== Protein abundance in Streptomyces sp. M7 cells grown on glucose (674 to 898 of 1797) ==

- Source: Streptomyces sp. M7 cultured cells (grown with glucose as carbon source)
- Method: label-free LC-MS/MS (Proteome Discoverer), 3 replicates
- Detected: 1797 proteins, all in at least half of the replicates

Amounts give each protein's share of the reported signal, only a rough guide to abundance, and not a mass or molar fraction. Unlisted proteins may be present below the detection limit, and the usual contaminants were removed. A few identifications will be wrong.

rank	gene or accession	protein	amount (%)
674	1760.12.peg.6202	multi-component regulatory system-3, containing roadblock/LC7 domain	0.019
675	1760.12.peg.2349	LSU ribosomal protein L9p	0.019
676	1760.12.peg.4374	JadX-like protein	0.019
677	1760.12.peg.4370	transmembrane efflux protein	0.019
678	1760.12.peg.4846	DNA ligase (EC 6.5.1.2)	0.019
679	1760.12.peg.2165	ABC-type probable sulfate transporter, periplasmic binding protein	0.019
680	1760.12.peg.2441	Dihydrolipoamide acyltransferase component of branched-chain alpha-keto acid dehydrogenase complex (EC 2.3.1.168)	0.018
681	1760.12.peg.759	DUF124 domain-containing protein	0.018
682	1760.12.peg.1339	alternate gene name: yzbB	0.018
683	1760.12.peg.738	putative reductase	0.018
684	1760.12.peg.2430	Molybdopterin biosynthesis protein MoeA	0.018
685	1760.12.peg.1959	FIG01122240: hypothetical protein	0.018
686	1760.12.peg.227	Metal-dependent hydrolases of the beta-lactamase superfamily III	0.018
687	1760.12.peg.6544	FIG01129183: hypothetical protein	0.018
688	1760.12.peg.3635	Gamma-glutamyl phosphate reductase (EC 1.2.1.41)	0.018
689	1760.12.peg.644	GTP-binding and nucleic acid-binding protein YchF	0.018
690	1760.12.peg.6575	Predicted oxidoreductases (related to aryl-alcohol dehydrogenases)	0.018
691	1760.12.peg.324	Isovaleryl-CoA dehydrogenase (EC 1.3.99.10)	0.018
692	1760.12.peg.1472	putative oxidoreductase	0.018
693	1760.12.peg.5605	Phenazine biosynthesis protein PhzF like	0.018
694	1760.12.peg.4093	Uroporphyrinogen-III methyltransferase (EC 2.1.1.107) / Uroporphyrinogen-III synthase (EC 4.2.1.75)	0.018
695	1760.12.peg.5565	hypothetical protein	0.018
696	1760.12.peg.2915	Protoporphyrinogen IX oxidase, aerobic, HemY (EC 1.3.3.4)	0.018
697	1760.12.peg.1179	3-oxoacyl-[acyl-carrier protein] reductase (EC 1.1.1.100)	0.018
698	1760.12.peg.3597	putative protease	0.018
699	1760.12.peg.1609	Exoenzymes regulatory protein AepA in lipid-linked oligosaccharide synthesis cluster	0.018
700	1760.12.peg.716	FIG01122208: hypothetical protein	0.018
701	1760.12.peg.43	Uracil-DNA glycosylase, family 1	0.018
702	1760.12.peg.1093	hypothetical protein	0.018
703	1760.12.peg.6728	Catalase (EC 1.11.1.6) / Peroxidase (EC 1.11.1.7)	0.018
704	1760.12.peg.3817	ATP-dependent DNA helicase UvrD/PcrA	0.017
705	1760.12.peg.2088	GCN5-related N-acetyl-transferase	0.017
706	1760.12.peg.3923	LSU ribosomal protein L23p (L23Ae)	0.017
707	1760.12.peg.161	FIG01126190: hypothetical protein	0.017
708	1760.12.peg.2152	Methyltransferase SCO0408	0.017
709	1760.12.peg.3716	N-acyl-L-amino acid amidohydrolase	0.017
710	1760.12.peg.896	Transcription termination factor Rho	0.017
711	1760.12.peg.913	ATP synthase gamma chain (EC 3.6.3.14)	0.017
712	1760.12.peg.6139	Fatty acid desaturase occurring in virulence cluster	0.017
713	1760.12.peg.2190	Inositol transport system sugar-binding protein	0.017
714	1760.12.peg.223	sulfur-carrier protein carboxypeptidase	0.017
715	1760.12.peg.2726	putative phosphoglycerate mutase family protein	0.017
716	1760.12.peg.2931	putative ABC transporter permease protein	0.017
717	1760.12.peg.4231	NADH dehydrogenase (EC 1.6.99.3)	0.017
718	1760.12.peg.4216	Transcription-repair coupling factor	0.017
719	1760.12.peg.4670	Hypothetical protein YggS, proline synthase co-transcribed bacterial homolog PROSC	0.017
720	1760.12.peg.6428	Glycerophosphoryl diester phosphodiesterase (EC 3.1.4.46)	0.017
721	1760.12.peg.3982	NADPH:quinone oxidoreductase 2	0.017
722	1760.12.peg.1534	Histidyl-tRNA synthetase (EC 6.1.1.21)	0.017
723	1760.12.peg.1463	Acetylglutamate kinase (EC 2.7.2.8)	0.017
724	1760.12.peg.3412	ComA operon protein 2	0.017
725	1760.12.peg.5452	Acyl-CoA dehydrogenase (EC 1.3.99.3)	0.016
726	1760.12.peg.4552	putative isomerase	0.016
727	1760.12.peg.2710	GTP cyclohydrolase I (EC 3.5.4.16) type 1	0.016
728	1760.12.peg.3011	hypothetical protein	0.016
729	1760.12.peg.2187	Inosose dehydratase (EC 4.2.1.44)	0.016
730	1760.12.peg.3573	2-isopropylmalate synthase (EC 2.3.3.13)	0.016
731	1760.12.peg.3627	Iojap protein	0.016
732	1760.12.peg.342	Beta-N-acetylhexosaminidase (EC 3.2.1.52)	0.016
733	1760.12.peg.3089	Transcriptional repressor of the fructose operon, DeoR family	0.016
734	1760.12.peg.987	Dephospho-CoA kinase (EC 2.7.1.24)	0.016
735	1760.12.peg.918	DNA-binding response regulator, LuxR family	0.016
736	1760.12.peg.2404	Para-aminobenzoate synthase, amidotransferase component (EC 2.6.1.85)	0.016
737	1760.12.peg.2757	Putative ATP/GTP-binding protein	0.016
738	1760.12.peg.6602	FIG01127042: hypothetical protein	0.016
739	1760.12.peg.3037	FIG01123415: hypothetical protein	0.016
740	1760.12.peg.5114	ADP-ribose pyrophosphatase	0.016
741	1760.12.peg.1431	Aldehyde dehydrogenase in hypothetical Actinobacterial gene cluster	0.016
742	1760.12.peg.4843	Lysine decarboxylase (EC 4.1.1.18)	0.016
743	1760.12.peg.4943	Acylphosphate phosphohydrolase (EC 3.6.1.7), putative	0.016
744	1760.12.peg.1487	Nicotinate-nucleotide--dimethylbenzimidazole phosphoribosyltransferase (EC 2.4.2.21)	0.016
745	1760.12.peg.1368	putative ATP/GTP-binding protein	0.016
746	1760.12.peg.3950	UDP-N-acetylenolpyruvoylglucosamine reductase (EC 1.1.1.158)	0.016
747	1760.12.peg.3799	Phosphoribosylglycinamide formyltransferase (EC 2.1.2.2)	0.016
748	1760.12.peg.311	Transcriptional regulator, AraC family	0.016
749	1760.12.peg.1174	alkaline shock protein 23	0.016
750	1760.12.peg.2565	Orotate phosphoribosyltransferase (EC 2.4.2.10)	0.016
751	1760.12.peg.2345	Beta-lactamase (EC 3.5.2.6)	0.016
752	1760.12.peg.2272	3-methylmercaptopropionyl-CoA ligase (DmdB)	0.016
753	1760.12.peg.5354	Dihydrofolate reductase (EC 1.5.1.3)	0.016
754	1760.12.peg.225	Cysteine synthase B (EC 2.5.1.47)	0.015
755	1760.12.peg.569	Transcription elongation factor GreA	0.015
756	1760.12.peg.1218	Putative stomatin/prohibitin-family membrane protease subunit YbbK	0.015
757	1760.12.peg.2135	putative protease	0.015
758	1760.12.peg.6489	putative ATP/GTP binding protein	0.015
759	1760.12.peg.1234	DNA repair protein RecN	0.015
760	1760.12.peg.815	Acetyltransferase	0.015
761	1760.12.peg.2898	Peptide methionine sulfoxide reductase MsrB (EC 1.8.4.12)	0.015
762	1760.12.peg.5963	methyltransferase type 11	0.015
763	1760.12.peg.1986	Oxidoreductase, short-chain dehydrogenase/reductase family	0.015
764	1760.12.peg.4096	Redox-sensitive transcriptional regulator (AT-rich DNA-binding protein)	0.015
765	1760.12.peg.2693	putative DNA-binding protein	0.015
766	1760.12.peg.727	putative ATP-binding protein	0.015
767	1760.12.peg.839	putative two-component system response regulator	0.015
768	1760.12.peg.5924	Methylsuccinyl-CoA dehydrogenase, predicted by (Erb et al, 2007)	0.015
769	1760.12.peg.961	Conserved protein	0.015
770	1760.12.peg.6484	putative ATP-dependent helicase	0.015
771	1760.12.peg.5774	RsbR, positive regulator of sigma-B	0.015
772	1760.12.peg.4595	Nicotinate-nucleotide--dimethylbenzimidazole phosphoribosyltransferase (EC 2.4.2.21)	0.015
773	1760.12.peg.2564	Aldose 1-epimerase	0.015
774	1760.12.peg.453	Aspartate-semialdehyde dehydrogenase (EC 1.2.1.11)	0.015
775	1760.12.peg.3560	FIG01126283: hypothetical protein	0.015
776	1760.12.peg.5036	1-hydroxy-2-methyl-2-(E)-butenyl 4-diphosphate synthase (EC 1.17.7.1)	0.015
777	1760.12.peg.2436	FIG01121472: hypothetical protein	0.015
778	1760.12.peg.1144	putative ABC transporter substrate-binding protein	0.014
779	1760.12.peg.6241	FIG01126834: hypothetical protein	0.014
780	1760.12.peg.6597	putative epoxide hydrolase	0.014
781	1760.12.peg.2422	Aldehyde dehydrogenase (EC 1.2.1.3), PaaZ	0.014
782	1760.12.peg.3149	FIG01127902: hypothetical protein	0.014
783	1760.12.peg.2669	S-adenosylmethionine-dependent methyltransferases	0.014
784	1760.12.peg.4804	NAD synthetase (EC 6.3.1.5) / Glutamine amidotransferase chain of NAD synthetase	0.014
785	1760.12.peg.2575	Lactoylglutathione lyase (EC 4.4.1.5)	0.014
786	1760.12.peg.1400	Pup ligase PafA	0.014
787	1760.12.peg.2287	putative protease	0.014
788	1760.12.peg.4822	Serine hydroxymethyltransferase (EC 2.1.2.1)	0.014
789	1760.12.peg.1076	Ferredoxin, 2Fe-2S	0.014
790	1760.12.peg.6545	oxidoreductase	0.014
791	1760.12.peg.2451	Aspartyl aminopeptidase	0.014
792	1760.12.peg.3649	COG0536: GTP-binding protein Obg	0.014
793	1760.12.peg.1845	Cytochrome c oxidase polypeptide I (EC 1.9.3.1)	0.014
794	1760.12.peg.2927	3-hydroxyisobutyrate dehydrogenase (EC 1.1.1.31)	0.014
795	1760.12.peg.3342	Enhanced intracellular survival protein	0.014
796	1760.12.peg.1438	RecA/RadA recombinase	0.014
797	1760.12.peg.1185	Threonine dehydrogenase and related Zn-dependent dehydrogenases	0.014
798	1760.12.peg.5921	Glycerate kinase (EC 2.7.1.31)	0.014
799	1760.12.peg.2291	preprotein translocase subunit SecA	0.014
800	1760.12.peg.3570	Excinuclease ABC subunit A paralog of unknown function	0.014
801	1760.12.peg.6927	Universal stress protein family	0.014
802	1760.12.peg.4183	Galactokinase (EC 2.7.1.6)	0.014
803	1760.12.peg.3582	GTP-binding protein Era	0.014
804	1760.12.peg.5852	putative two-component system response regulator	0.014
805	1760.12.peg.4701	FIG01127158: hypothetical protein	0.014
806	1760.12.peg.260	2-hydroxyhepta-2,4-diene-1,7-dioate isomerase (EC 5.3.3.-) / 5-carboxymethyl-2-oxo-hex-3- ene-1,7-dioate decarboxylase (EC 4.1.1.68)	0.014
807	1760.12.peg.3156	Pyridoxamine 5'-phosphate oxidase.	0.014
808	1760.12.peg.4513	Methionine aminopeptidase (EC 3.4.11.18)	0.014
809	1760.12.peg.1059	6-phosphogluconolactonase (EC 3.1.1.31)	0.014
810	1760.12.peg.4230	Exopolyphosphatase (EC 3.6.1.11)	0.014
811	1760.12.peg.3629	Nicotinate-nucleotide adenylyltransferase (EC 2.7.7.18)	0.014
812	1760.12.peg.2195	Methylmalonate-semialdehyde dehydrogenase [inositol] (EC 1.2.1.27)	0.014
813	1760.12.peg.4369	Pyridoxine 5'-phosphate (PNP) oxidase-like and flavin reductase-like proteins	0.014
814	1760.12.peg.1220	Phospholipid-binding protein	0.014
815	1760.12.peg.4610	probable iron binding protein from the HesB_IscA_SufA family	0.014
816	1760.12.peg.261	Haem-degrading protein	0.014
817	1760.12.peg.2373	Chromosome (plasmid) partitioning protein ParA / Sporulation initiation inhibitor protein Soj	0.014
818	1760.12.peg.187	Cysteine desulfurase (EC 2.8.1.7)	0.014
819	1760.12.peg.1665	L-aspartate oxidase (EC 1.4.3.16)	0.014
820	1760.12.peg.3825	putative two-component system response regulator	0.014
821	1760.12.peg.6350	Tellurium resistance protein TerA	0.013
822	1760.12.peg.4683	Carbonic anhydrase (EC 4.2.1.1)	0.013
823	1760.12.peg.4321	Nitrate/nitrite response regulator protein	0.013
824	1760.12.peg.3583	Phosphate starvation-inducible protein PhoH, predicted ATPase	0.013
825	1760.12.peg.3902	Methionine aminopeptidase (EC 3.4.11.18)	0.013
826	1760.12.peg.3044	Inositol-1-monophosphatase (EC 3.1.3.25)	0.013
827	1760.12.peg.6120	putative regulatory protein	0.013
828	1760.12.peg.3234	putative lipoprotein	0.013
829	1760.12.peg.3571	putative lyase	0.013
830	1760.12.peg.6473		0.013
831	1760.12.peg.541	Biotin-protein ligase (EC 6.3.4.15)	0.013
832	1760.12.peg.3201	Long-chain-fatty-acid--CoA ligase (EC 6.2.1.3)	0.013
833	1760.12.peg.5657	putative anti-sigma factor antagonist	0.013
834	1760.12.peg.7113	Two-component hybrid sensor and regulator	0.013
835	1760.12.peg.3408	Phosphomannomutase	0.013
836	1760.12.peg.2545	Heat shock protein GrpE	0.013
837	1760.12.peg.4667	FIG055075: Possibly a cell division protein, antigen 84 in Mycobacteria	0.013
838	1760.12.peg.5609	methyltransferase	0.013
839	1760.12.peg.4842	FIG01122466: hypothetical protein	0.013
840	1760.12.peg.4699	Ferredoxin reductase	0.013
841	1760.12.peg.7017	Transcriptional regulator, TetR family	0.013
842	1760.12.peg.5099	putative BldB protein	0.013
843	1760.12.peg.5416	putative ATP /GTP-binding protein	0.013
844	1760.12.peg.1952	Putative DNA-binding protein	0.013
845	1760.12.peg.1461	N-acetyl-gamma-glutamyl-phosphate reductase (EC 1.2.1.38)	0.013
846	1760.12.peg.6354	putative sporulation protein K	0.013
847	1760.12.peg.2552	putative regulatory protein	0.013
848	1760.12.peg.3695	putative two-component system response regulator	0.013
849	1760.12.peg.329	Butyryl-CoA dehydrogenase (EC 1.3.99.2)	0.013
850	1760.12.peg.351	Ribokinase (EC 2.7.1.15)	0.013
851	1760.12.peg.2923	Ribonuclease D (EC 3.1.26.3)	0.013
852	1760.12.peg.1407	Twin-arginine translocation protein TatA	0.013
853	1760.12.peg.6047	FIG01133334: hypothetical protein	0.013
854	1760.12.peg.2480	Inosine-uridine preferring nucleoside hydrolase (EC 3.2.2.1)	0.012
855	1760.12.peg.6049	Threonine dehydrogenase and related Zn-dependent dehydrogenases	0.012
856	1760.12.peg.1143	putative aspartate aminotransferase	0.012
857	1760.12.peg.820	FIG01126968: hypothetical protein	0.012
858	1760.12.peg.1485	putative acetyltransferase	0.012
859	1760.12.peg.2901	5-amino-6-(5-phosphoribosylamino)uracil reductase (EC 1.1.1.193) homolog	0.012
860	1760.12.peg.2539	hypothetical protein	0.012
861	1760.12.peg.1134	Ketoglutarate semialdehyde dehydrogenase (EC 1.2.1.26)	0.012
862	1760.12.peg.4739	Ubiquinol-cytochrome C reductase iron-sulfur subunit (EC 1.10.2.2)	0.012
863	1760.12.peg.4657	Dienelactone hydrolase family	0.012
864	1760.12.peg.4475		0.012
865	1760.12.peg.6188	1-hydroxy-2-methyl-2-(E)-butenyl 4-diphosphate synthase (EC 1.17.7.1)	0.012
866	1760.12.peg.6571	Antibiotic biosynthesis monooxygenase	0.012
867	1760.12.peg.6377	PhnB protein	0.012
868	1760.12.peg.671	Oligopeptide transport ATP-binding protein OppF (TC 3.A.1.5.1)	0.012
869	1760.12.peg.1080	PaaD-like protein (DUF59) involved in Fe-S cluster assembly	0.012
870	1760.12.peg.3917	LSU ribosomal protein L29p (L35e)	0.012
871	1760.12.peg.3120	D-alanyl-D-alanine carboxypeptidase (EC 3.4.16.4)	0.012
872	1760.12.peg.3789	hypothetical protein	0.012
873	1760.12.peg.3383	Phosphate transport regulator (distant homolog of PhoU)	0.012
874	1760.12.peg.761	NTP pyrophosphohydrolases including oxidative damage repair enzymes	0.012
875	1760.12.peg.3995	Fumarylacetoacetase (EC 3.7.1.2)	0.012
876	1760.12.peg.4745	Cytochrome c oxidase polypeptide I (EC 1.9.3.1)	0.012
877	1760.12.peg.946	putative isobutyryl-CoA mutase, chain B	0.012
878	1760.12.peg.3017	putative DNA-binding protein	0.012
879	1760.12.peg.5948	Lactoylglutathione lyase and related lyases	0.012
880	1760.12.peg.2233	Uncharacterized ABC transporter ATP-binding protein Rv1348/MT1390	0.012
881	1760.12.peg.4678	D-alanyl-D-alanine ligase (EC 6.3.2.10)	0.012
882	1760.12.peg.6151	3-ketoacyl-CoA thiolase (EC 2.3.1.16) @ Acetyl-CoA acetyltransferase (EC 2.3.1.9)	0.012
883	1760.12.peg.1371	Hypothetical, related to broad specificity phosphatases COG0406	0.012
884	1760.12.peg.246	putative secreted protein	0.012
885	1760.12.peg.2417	FIG01284148: hypothetical protein	0.012
886	1760.12.peg.4486	hypothetical protein	0.012
887	1760.12.peg.2363	tRNA nucleotidyltransferase (EC 2.7.7.21) (EC 2.7.7.25)	0.012
888	1760.12.peg.1611	Cytoplasmic membrane protein FsxA	0.012
889	1760.12.peg.3287	putative acetyltransferase	0.012
890	1760.12.peg.1964	Peptide deformylase (EC 3.5.1.88)	0.012
891	1760.12.peg.4905	5-carboxymethyl-2-hydroxymuconate delta-isomerase (EC 5.3.3.10)	0.011
892	1760.12.peg.3530	Pyruvate orthophosphate dikinase (EC 2.7.9.1)	0.011
893	1760.12.peg.6137	putative hydroxylase	0.011
894	1760.12.peg.4742	putative two-component system response regulator	0.011
895	1760.12.peg.3925	LSU ribosomal protein L3p (L3e)	0.011
896	1760.12.peg.5243	2-polyprenylphenol hydroxylase and related flavodoxin oxidoreductases	0.011
897	1760.12.peg.4920	D-alanine--D-alanine ligase (EC 6.3.2.4)	0.011
898	1760.12.peg.3899	SSU ribosomal protein S13p (S18e)	0.011